Mus musculus Stap1 – Signal-transducing adaptor protein 1 [Q9JM90]

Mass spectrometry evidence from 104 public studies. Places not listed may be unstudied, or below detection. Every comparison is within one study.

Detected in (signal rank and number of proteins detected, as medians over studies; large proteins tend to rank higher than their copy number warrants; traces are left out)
- BMA3.1A7 cells; rank 690 of 5500 (1 study)
- J774A.1 cells; rank 780 of 5900 (1 study)
- activated B cells; rank 1200 of 7800 (2 studies, 720 to 1700)
- RAW264.7 cells; rank 990 of 5100 (4 studies, 550 to 2700)
- mast cells; rank 1300 of 6600 (1 study)
- Hoxb8 progenitor cells; rank 1100 of 4800 (1 study)
- Hoxb8-FL cells; rank 910 of 2600 (1 study)
- N9 microglia; rank 1400 of 6300 (1 study)
- MutuDC cells; rank 1500 of 6400 (1 study)
- Hoxb8-derived macrophages; rank 1400 of 5100 (2 studies, 700 to 2100)
- marginal zone B cells; rank 1400 of 4900 (1 study)
- spleen B cells; rank 1600 of 5900 (2 studies, 1500 to 1600)
- splenic marginal zone B cells; rank 1400 of 4900 (1 study)
- bone marrow-derived macrophages; rank 1600 of 6100 (9 studies, middle half 1300 to 1900)
- IMG microglial cells; rank 1800 of 7700 (2 studies, 1700 to 1900)
- B cells; rank 1600 of 6000 (3 studies, 1400 to 1600)
- hematopoietic progenitor cells; rank 1700 of 6600 (1 study)
- Hoxb8-derived neutrophils; rank 1300 of 3900 (1 study)
- activated splenocytes; rank 1500 of 5000 (1 study)
- activated CD4+ T cells; rank 1500 of 4600 (2 studies, 1400 to 1500)
- immortalized bone marrow-derived macrophages; rank 1500 of 4400 (5 studies, 240 to 2500)
- RAW264.7 cells (Mus musculus with Streptococcus suis); rank 1200 of 2800 (1 study)
- lineage-negative bone marrow cells; rank 1600 of 4000 (1 study)
- peritoneal exudate cells; rank 1700 of 4700 (1 study)
- bone marrow neutrophils; rank 1600 of 3800 (2 studies, 1300 to 1900)
- T cells; rank 2200 of 6800 (2 studies, 1300 to 3000)
- thymus; rank 2500 of 7800 (3 studies, 2300 to 2900)
- lymph node T cells; rank 2400 of 7000 (1 study)
- blood progenitor cells; rank 2700 of 8300 (1 study)
- gonadal white adipocytes; rank 2600 of 7600 (1 study)
- CD8+ T cells; rank 2500 of 6800 (10 studies, middle half 2300 to 2800)
- blood myeloid cells; rank 2300 of 6000 (1 study)
- alveolar macrophages; rank 2000 of 4000 (1 study)
- epididymal white adipose tissue; rank 2700 of 6700 (2 studies, 2100 to 3300)
- CD4+ T cells; rank 2800 of 7100 (7 studies, 1500 to 4600)
- lung neutrophils; rank 2200 of 4200 (1 study)
- BV-2 cells; rank 2700 of 6200 (3 studies, 1100 to 3500)
- peritoneal mast cells; rank 2500 of 4700 (1 study)
- spleen; rank 3300 of 8200 (6 studies, 2500 to 5500)
- preosteoclasts; rank 2700 of 5600 (1 study)
- Th2 cells; rank 3100 of 7200 (2 studies, 3000 to 3200)
- γδT17 cells; rank 2900 of 6100 (1 study)
- synovial fluid cells; rank 2100 of 3100 (1 study)
- bone marrow inflammatory monocytes; rank 3100 of 6700 (1 study)
- naive CD4+ T cells; rank 2500 of 3800 (1 study)
- naive CD8+ T cells; rank 2800 of 4700 (2 studies, 2000 to 3600)
- T-cell blasts; rank 2700 of 4100 (1 study)
- embryonic fibroblasts; rank 4300 of 8800 (1 study)
- visceral adipose tissue; rank 4400 of 8700 (1 study)
- immortalized macrophages; rank 3400 of 4900 (1 study)
- pelvis; rank 3800 of 6100 (1 study)
- spinal cord macrophages; rank 4500 of 8400 (1 study)
- forearm bone; rank 3900 of 6400 (1 study)
- cytotoxic T cells; rank 4100 of 6400 (4 studies, 2500 to 4300)
- femur; rank 4300 of 6200 (1 study)

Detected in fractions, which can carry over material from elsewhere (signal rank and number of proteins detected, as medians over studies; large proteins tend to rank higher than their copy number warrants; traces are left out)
- bone marrow neutrophils, neutrophil extracellular traps; rank 560 of 4600 (1 study)
- J774 macrophages, light membranes; rank 620 of 3100 (1 study)
- bone marrow neutrophils, neutrophil extracellular traps (Mus musculus with SFTS virus); rank 730 of 4200 (1 study)

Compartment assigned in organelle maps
- cytosol; RAW264.7 cells

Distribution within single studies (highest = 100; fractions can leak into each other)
- BV-2 cells 100, cultured microglia 21

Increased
- splenic follicular B cells from mice, sorted and activated in culture with anti-IgM and IL-4 for 24 h; Myc knockout vs control: 1.5× (n=3)
- primary B cells from mouse lymph nodes, activated in culture; rapamycin vs no rapamycin, both with anti-IgM + anti-CD40 + IL-4: 1.6× (n=3)
- primary B cells from mouse lymph nodes; activated vs naive: 1.7× (n=3)
- cytoplasmic fraction of bone marrow cells from INR leukemic mice co-cultured with bone marrow endothelial cells; Compound 27 Elovl1 inhibitor (5 days) vs vehicle: 1.9× (n=3)
- CD8+ T cells from wild-type mice; CD3/CD28 stimulation for 48 h vs not stimulated, Foxk1 knockout: 1.7× (n=4)
- immortalized adult-derived mouse microglial (IMG) cells; LPS (24 h) vs untreated, in wild type cells: 2.6× (n=3)
- immortalized adult-derived mouse microglial (IMG) cells; LPS (24 h) vs untreated, in Kdm5b knockout cells: 2.6× (n=3)
- immortalized bone-marrow-derived macrophages from mice; Pam3CSK4 (100 ng/mL, 6 h) vs untreated: 1.9× (n=3)
- immortalized bone-marrow-derived macrophages from mice; extracellular Kdo2-lipid A (1 ng/mL, 24 h) vs untreated: 1.8× (n=3)
- immortalized bone-marrow-derived macrophages from mice; Pam3CSK4 priming then transfected Kdo2-lipid A vs untreated: 2× (n=3)
- immortalized bone-marrow-derived macrophages from mice; Pam3CSK4 priming then transfected lipid IVa vs untreated: 1.9× (n=3)
- immortalized mouse macrophages (wild type); LPS (6 h) vs untreated: 3.2× (n=3)
- immortalized mouse macrophages (wild type); LPS (24 h) vs untreated: 6.9× (n=3)
- immortalized mouse macrophages with CRISPR MARCKS knockout; LPS (6 h) vs untreated, in MARCKS knockout cells: 3.1× (n=3)
- immortalized mouse macrophages with CRISPR MARCKS knockout; LPS (24 h) vs untreated, in MARCKS knockout cells: 7.3× (n=3)
- liver of mice; CDAHFD vs regular chow: quantified only in CDAHFD (n=6)
- cultured primary mouse mast cells; IgE and IL-33 vs untreated: 1.7× (n=4)
- MutuDC dendritic cell line from mouse; CpG vs mock: 3.2× (n=3)
- pancreas of mice; cerulein-induced acute pancreatitis vs sham: quantified only in AP (n=6)
- RAW264.7-Dox-Cas9 mouse macrophage cells with Cas9 induced by doxycycline; LPS vs untreated, in ROSA control knockout cells: 1.8× (n=3)
- spleen of C57BL/6J mice; 4 weeks vs 1 week of age: 3.3× (n=10)

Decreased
- primary CD4+ T cells from mice transduced with a Foxk1 vector vs primary CD4+ T cells from mice transduced with an empty vector; FOXK1 overexpression vs empty vector, both activated with CD3/CD28 for 24 h: 1.8× (n=4)
- primary CD4+ T cells from mice transduced with a Foxk1 vector vs primary CD4+ T cells from mice transduced with an empty vector; FOXK1 overexpression vs empty vector, both activated with CD3/CD28 for 48 h: 1.7× (n=4)
- mouse CD8 T cells activated and expanded in culture for 8 days; Dot1l knockout vs wild type: 1.6× (n=4)
- mouse CD8 T cells activated and expanded in culture for 8 days; SGC-0946 vs DMSO: 1.7× (n=4)
- immortalized bone-marrow-derived macrophages from mice; extracellular lipid IVa vs extracellular Kdo2-lipid A (1 ng/mL, 24 h): 1.8× (n=3)
- Lin-negative leukemia stem cells sorted from spleens of leukemic mice; Slc6a6 (TauT) knockout vs wild type: 1.7× (n=5)
- back skin of adult mice; cligosiban vs vehicle gel, both with imiquimod: 1.9× (n=6)

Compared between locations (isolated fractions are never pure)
- Mus musculus; pDC vs cDC2: 1.9× lower (n=4)